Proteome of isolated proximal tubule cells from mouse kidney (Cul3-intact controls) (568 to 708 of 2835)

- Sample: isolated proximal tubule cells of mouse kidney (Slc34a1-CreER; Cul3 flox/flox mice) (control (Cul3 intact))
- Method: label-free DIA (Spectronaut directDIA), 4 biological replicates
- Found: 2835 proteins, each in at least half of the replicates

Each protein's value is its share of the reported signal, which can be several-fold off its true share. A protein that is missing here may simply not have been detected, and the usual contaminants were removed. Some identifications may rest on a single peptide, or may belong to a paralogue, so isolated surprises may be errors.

{"rank": 568, "gene": "Lama1", "description": "Laminin subunit alpha-1", "share (ppm)": 260}
{"rank": 569, "gene": "Rpsa", "description": "Small ribosomal subunit protein uS2", "share (ppm)": 260}
{"rank": 570, "gene": "Tkt", "description": "Transketolase", "share (ppm)": 260}
{"rank": 571, "gene": "Gdi2", "description": "Rab GDP dissociation inhibitor beta", "share (ppm)": 260}
{"rank": 572, "gene": "Reg3b", "description": "Regenerating islet-derived protein 3-beta", "share (ppm)": 260}
{"rank": 573, "gene": "Ap2a2", "description": "AP-2 complex subunit alpha-2", "share (ppm)": 260}
{"rank": 574, "gene": "Atad1", "description": "Outer mitochondrial transmembrane helix translocase", "share (ppm)": 260}
{"rank": 575, "gene": "Inmt", "description": "Indolethylamine N-methyltransferase", "share (ppm)": 260}
{"rank": 576, "gene": "Sf3a3", "description": "Splicing factor 3A subunit 3", "share (ppm)": 260}
{"rank": 577, "gene": "Mme", "description": "Neprilysin", "share (ppm)": 260}
{"rank": 578, "gene": "Hibch", "description": "3-hydroxyisobutyryl-CoA hydrolase, mitochondrial", "share (ppm)": 260}
{"rank": 579, "gene": "Hdhd3", "description": "Haloacid dehalogenase-like hydrolase domain-containing protein 3", "share (ppm)": 260}
{"rank": 580, "gene": "C1qc", "description": "Complement C1q subcomponent subunit C", "share (ppm)": 260}
{"rank": 581, "gene": "Kgd4", "description": "Alpha-ketoglutarate dehydrogenase component 4", "share (ppm)": 260}
{"rank": 582, "gene": "Anxa2", "description": "Annexin A2", "share (ppm)": 260}
{"rank": 583, "gene": "Eef2", "description": "Elongation factor 2", "share (ppm)": 260}
{"rank": 584, "gene": "Rpl4", "description": "Large ribosomal subunit protein uL4", "share (ppm)": 260}
{"rank": 585, "gene": "Gpd2", "description": "Glycerol-3-phosphate dehydrogenase, mitochondrial", "share (ppm)": 260}
{"rank": 586, "gene": "Spr", "description": "Sepiapterin reductase", "share (ppm)": 260}
{"rank": 587, "gene": "Vnn1", "description": "Pantetheinase", "share (ppm)": 260}
{"rank": 588, "gene": "Lman2", "description": "Vesicular integral-membrane protein VIP36", "share (ppm)": 260}
{"rank": 589, "gene": "Ap2a1", "description": "AP-2 complex subunit alpha-1", "share (ppm)": 260}
{"rank": 590, "gene": "Amn", "description": "Protein amnionless", "share (ppm)": 260}
{"rank": 591, "gene": "Opa1", "description": "Dynamin-like GTPase OPA1, mitochondrial", "share (ppm)": 260}
{"rank": 592, "gene": "Cox20", "description": "Cytochrome c oxidase assembly protein COX20, mitochondrial", "share (ppm)": 260}
{"rank": 593, "gene": "Cdc42", "description": "Cell division control protein 42 homolog", "share (ppm)": 260}
{"rank": 594, "gene": "Rtcb", "description": "RNA-splicing ligase RtcB homolog", "share (ppm)": 260}
{"rank": 595, "gene": "Pcbd2", "description": "Pterin-4-alpha-carbinolamine dehydratase 2", "share (ppm)": 250}
{"rank": 596, "gene": "Gnas", "description": "Guanine nucleotide-binding protein G(s) subunit alpha isoforms XLas", "share (ppm)": 250}
{"rank": 597, "gene": "Cth", "description": "Cystathionine gamma-lyase", "share (ppm)": 250}
{"rank": 598, "gene": "Atp6v1d", "description": "V-type proton ATPase subunit D", "share (ppm)": 250}
{"rank": 599, "gene": "Acot9", "description": "Acyl-coenzyme A thioesterase 9, mitochondrial", "share (ppm)": 250}
{"rank": 600, "gene": "Dars1", "description": "Aspartate--tRNA ligase, cytoplasmic", "share (ppm)": 250}
{"rank": 601, "gene": "Prl7c1", "description": "Prolactin-7C1", "share (ppm)": 250}
{"rank": 602, "gene": "Phxr2", "description": "Putative per-hexamer repeat protein 2", "share (ppm)": 250}
{"rank": 603, "gene": "Cp", "description": "Ceruloplasmin", "share (ppm)": 250}
{"rank": 604, "gene": "Cenpv", "description": "Centromere protein V", "share (ppm)": 250}
{"rank": 605, "gene": "Pyroxd2", "description": "Pyridine nucleotide-disulfide oxidoreductase domain-containing protein 2", "share (ppm)": 250}
{"rank": 606, "gene": "Itga1", "description": "Integrin alpha-1", "share (ppm)": 250}
{"rank": 607, "gene": "Cfl1", "description": "Cofilin-1", "share (ppm)": 250}
{"rank": 608, "gene": "Prdx2", "description": "Peroxiredoxin-2", "share (ppm)": 250}
{"rank": 609, "gene": "Vapb", "description": "Vesicle-associated membrane protein-associated protein B", "share (ppm)": 250}
{"rank": 610, "gene": "Poldip2", "description": "Polymerase delta-interacting protein 2", "share (ppm)": 250}
{"rank": 611, "gene": "Rpl22", "description": "Large ribosomal subunit protein eL22", "share (ppm)": 250}
{"rank": 612, "gene": "Pbld1", "description": "Phenazine biosynthesis-like domain-containing protein 1", "share (ppm)": 250}
{"rank": 613, "gene": "Rps4x", "description": "Small ribosomal subunit protein eS4", "share (ppm)": 250}
{"rank": 614, "gene": "Rplp2", "description": "Large ribosomal subunit protein P2", "share (ppm)": 250}
{"rank": 615, "gene": "Slc5a5", "description": "Sodium/iodide cotransporter", "share (ppm)": 250}
{"rank": 616, "gene": "Pdhx", "description": "Pyruvate dehydrogenase protein X component, mitochondrial", "share (ppm)": 250}
{"rank": 617, "gene": "Slc5a2", "description": "Sodium/glucose cotransporter 2", "share (ppm)": 240}
{"rank": 618, "gene": "Mlec", "description": "Malectin", "share (ppm)": 240}
{"rank": 619, "gene": "Anxa5", "description": "Annexin A5", "share (ppm)": 240}
{"rank": 620, "gene": "Acnat1", "description": "Acyl-coenzyme A amino acid N-acyltransferase 1", "share (ppm)": 240}
{"rank": 621, "gene": "Rps9", "description": "Small ribosomal subunit protein uS4", "share (ppm)": 240}
{"rank": 622, "gene": "Shmt1", "description": "Serine hydroxymethyltransferase, cytosolic", "share (ppm)": 240}
{"rank": 623, "gene": "Liph", "description": "Lipase member H", "share (ppm)": 240}
{"rank": 624, "gene": "Letm1", "description": "Mitochondrial proton/calcium exchanger protein", "share (ppm)": 240}
{"rank": 625, "gene": "Ap2b1", "description": "AP-2 complex subunit beta", "share (ppm)": 240}
{"rank": 626, "gene": "Ndufb9", "description": "NADH dehydrogenase [ubiquinone] 1 beta subcomplex subunit 9", "share (ppm)": 240}
{"rank": 627, "gene": "Nit2", "description": "Omega-amidase NIT2", "share (ppm)": 240}
{"rank": 628, "gene": "Acsf3", "description": "Malonate--CoA ligase ACSF3, mitochondrial", "share (ppm)": 240}
{"rank": 629, "gene": "Snrpd1", "description": "Small nuclear ribonucleoprotein Sm D1", "share (ppm)": 240}
{"rank": 630, "gene": "Timm13", "description": "Mitochondrial import inner membrane translocase subunit Tim13", "share (ppm)": 240}
{"rank": 631, "gene": "Xpnpep2", "description": "Xaa-Pro aminopeptidase 2", "share (ppm)": 240}
{"rank": 632, "gene": "L2hgdh", "description": "L-2-hydroxyglutarate dehydrogenase, mitochondrial", "share (ppm)": 240}
{"rank": 633, "gene": "Mtx2", "description": "Metaxin-2", "share (ppm)": 240}
{"rank": 634, "gene": "Col4a5", "description": "Collagen IV NC1 domain-containing protein", "share (ppm)": 240}
{"rank": 635, "gene": "Manba", "description": "Beta-mannosidase", "share (ppm)": 240}
{"rank": 636, "gene": "Tomm70", "description": "Mitochondrial import receptor subunit TOM70", "share (ppm)": 240}
{"rank": 637, "gene": "Hsp90aa1", "description": "Heat shock protein HSP 90-alpha", "share (ppm)": 240}
{"rank": 638, "gene": "Dstn", "description": "Destrin", "share (ppm)": 240}
{"rank": 639, "gene": "Anks3", "description": "Ankyrin repeat and SAM domain-containing protein 3", "share (ppm)": 240}
{"rank": 640, "gene": "Rpl23a", "description": "Large ribosomal subunit protein uL23", "share (ppm)": 240}
{"rank": 641, "gene": "Khk", "description": "Ketohexokinase", "share (ppm)": 240}
{"rank": 642, "gene": "Pcbd1", "description": "Pterin-4-alpha-carbinolamine dehydratase", "share (ppm)": 240}
{"rank": 643, "gene": "Cpt1a", "description": "Carnitine O-palmitoyltransferase 1, liver isoform", "share (ppm)": 240}
{"rank": 644, "gene": "Coro1c", "description": "Coronin-1C", "share (ppm)": 240}
{"rank": 645, "gene": "Stx7", "description": "Syntaxin-7", "share (ppm)": 230}
{"rank": 646, "gene": "Rpl26", "description": "Large ribosomal subunit protein uL24", "share (ppm)": 230}
{"rank": 647, "gene": "Cryl1", "description": "Lambda-crystallin homolog", "share (ppm)": 230}
{"rank": 648, "gene": "Rpl11", "description": "Large ribosomal subunit protein uL5", "share (ppm)": 230}
{"rank": 649, "gene": "Pmpca", "description": "Mitochondrial-processing peptidase subunit alpha", "share (ppm)": 230}
{"rank": 650, "gene": "Eci2", "description": "Enoyl-CoA delta isomerase 2", "share (ppm)": 230}
{"rank": 651, "gene": "Psmb6", "description": "Proteasome subunit beta type-6", "share (ppm)": 230}
{"rank": 652, "gene": "Rdh16f2", "description": "Cis-retinol/3alpha hydroxysterol short-chain dehydrogenase-like protein", "share (ppm)": 230}
{"rank": 653, "gene": "Rap1a", "description": "Ras-related protein Rap-1A", "share (ppm)": 230}
{"rank": 654, "gene": "Rpl18a", "description": "Large ribosomal subunit protein eL20", "share (ppm)": 230}
{"rank": 655, "gene": "Anxa11", "description": "Annexin A11", "share (ppm)": 230}
{"rank": 656, "gene": "Vim", "description": "Vimentin", "share (ppm)": 230}
{"rank": 657, "gene": "Aadac", "description": "Arylacetamide deacetylase", "share (ppm)": 230}
{"rank": 658, "gene": "Pcbp1", "description": "Poly(rC)-binding protein 1", "share (ppm)": 230}
{"rank": 659, "gene": "Glul", "description": "Glutamine synthetase", "share (ppm)": 230}
{"rank": 660, "gene": "Dab2", "description": "Disabled homolog 2", "share (ppm)": 230}
{"rank": 661, "gene": "Tubb4a", "description": "Tubulin beta-4A chain", "share (ppm)": 230}
{"rank": 662, "gene": "Clpp", "description": "ATP-dependent Clp protease proteolytic subunit, mitochondrial", "share (ppm)": 230}
{"rank": 663, "gene": "Gstm2", "description": "Glutathione S-transferase Mu 2", "share (ppm)": 230}
{"rank": 664, "gene": "Atp6v1g3", "description": "V-type proton ATPase subunit G 3", "share (ppm)": 230}
{"rank": 665, "gene": "Tomm6", "description": "Mitochondrial import receptor subunit TOM6 homolog", "share (ppm)": 230}
{"rank": 666, "gene": "Rpn1", "description": "Dolichyl-diphosphooligosaccharide--protein glycosyltransferase subunit 1", "share (ppm)": 230}
{"rank": 667, "gene": "Rpl31", "description": "Large ribosomal subunit protein eL31", "share (ppm)": 230}
{"rank": 668, "gene": "Rpl9", "description": "Large ribosomal subunit protein uL6", "share (ppm)": 230}
{"rank": 669, "gene": "Mylk4", "description": "Myosin light chain kinase family member 4", "share (ppm)": 220}
{"rank": 670, "gene": "Dynll2", "description": "Dynein light chain 2, cytoplasmic", "share (ppm)": 220}
{"rank": 671, "gene": "Pgrmc1", "description": "Membrane-associated progesterone receptor component 1", "share (ppm)": 220}
{"rank": 672, "gene": "Sri", "description": "Sorcin", "share (ppm)": 220}
{"rank": 673, "gene": "Gsta3", "description": "Glutathione S-transferase A3", "share (ppm)": 220}
{"rank": 674, "gene": "Itga3", "description": "Integrin alpha-3", "share (ppm)": 220}
{"rank": 675, "gene": "Nipsnap2", "description": "Protein NipSnap homolog 2", "share (ppm)": 220}
{"rank": 676, "gene": "Nadk2", "description": "NAD kinase 2, mitochondrial", "share (ppm)": 220}
{"rank": 677, "gene": "Rpl19", "description": "Large ribosomal subunit protein eL19", "share (ppm)": 220}
{"rank": 678, "gene": "Nit1", "description": "Deaminated glutathione amidase", "share (ppm)": 220}
{"rank": 679, "gene": "Tmed4", "description": "Transmembrane emp24 domain-containing protein 4", "share (ppm)": 220}
{"rank": 680, "gene": "Crot", "description": "Peroxisomal carnitine O-octanoyltransferase", "share (ppm)": 220}
{"rank": 681, "gene": "Ckmt1", "description": "Creatine kinase U-type, mitochondrial", "share (ppm)": 220}
{"rank": 682, "gene": "Slc25a42", "description": "Mitochondrial coenzyme A transporter SLC25A42", "share (ppm)": 220}
{"rank": 683, "gene": "Ap1b1", "description": "AP-1 complex subunit beta-1", "share (ppm)": 220}
{"rank": 684, "gene": "Glod4", "description": "Glyoxalase domain-containing protein 4", "share (ppm)": 220}
{"rank": 685, "gene": "Hgd", "description": "Homogentisate 1,2-dioxygenase", "share (ppm)": 220}
{"rank": 686, "gene": "Ssbp1", "description": "Single-stranded DNA-binding protein, mitochondrial", "share (ppm)": 220}
{"rank": 687, "gene": "Hpcal1", "description": "Hippocalcin-like protein 1", "share (ppm)": 220}
{"rank": 688, "gene": "Myo1c", "description": "Unconventional myosin-Ic", "share (ppm)": 220}
{"rank": 689, "gene": "Mrpl39", "description": "Large ribosomal subunit protein mL39", "share (ppm)": 220}
{"rank": 690, "gene": "Emc7", "description": "Endoplasmic reticulum membrane protein complex subunit 7", "share (ppm)": 220}
{"rank": 691, "gene": "Cdhr5", "description": "Cadherin-related family member 5", "share (ppm)": 220}
{"rank": 692, "gene": "Rps23", "description": "Small ribosomal subunit protein uS12", "share (ppm)": 220}
{"rank": 693, "gene": "Acot2", "description": "Acyl-coenzyme A thioesterase 2, mitochondrial", "share (ppm)": 220}
{"rank": 694, "gene": "Decr2", "description": "Peroxisomal 2,4-dienoyl-CoA reductase [(3E)-enoyl-CoA-producing]", "share (ppm)": 220}
{"rank": 695, "gene": "B2m", "description": "Beta-2-microglobulin", "share (ppm)": 220}
{"rank": 696, "gene": "Erp29", "description": "Endoplasmic reticulum resident protein 29", "share (ppm)": 220}
{"rank": 697, "gene": "Pcbp2", "description": "Poly(rC)-binding protein 2", "share (ppm)": 220}
{"rank": 698, "gene": "C4b", "description": "Complement C4-B", "share (ppm)": 220}
{"rank": 699, "gene": "Dcxr", "description": "L-xylulose reductase", "share (ppm)": 210}
{"rank": 700, "gene": "Slc22a6", "description": "Solute carrier family 22 member 6", "share (ppm)": 210}
{"rank": 701, "gene": "Aqp1", "description": "Aquaporin-1", "share (ppm)": 210}
{"rank": 702, "gene": "Mocs1", "description": "Molybdenum cofactor biosynthesis protein 1", "share (ppm)": 210}
{"rank": 703, "gene": "Tmem256", "description": "Transmembrane protein 256", "share (ppm)": 210}
{"rank": 704, "gene": "Afg1l", "description": "AFG1-like ATPase", "share (ppm)": 210}
{"rank": 705, "gene": "Mrpl33", "description": "Large ribosomal subunit protein bL33m", "share (ppm)": 210}
{"rank": 706, "gene": "Rps28", "description": "Small ribosomal subunit protein eS28", "share (ppm)": 210}
{"rank": 707, "gene": "Picalm", "description": "Phosphatidylinositol-binding clathrin assembly protein", "share (ppm)": 210}
{"rank": 708, "gene": "Epb41l1", "description": "Band 4.1-like protein 1", "share (ppm)": 210}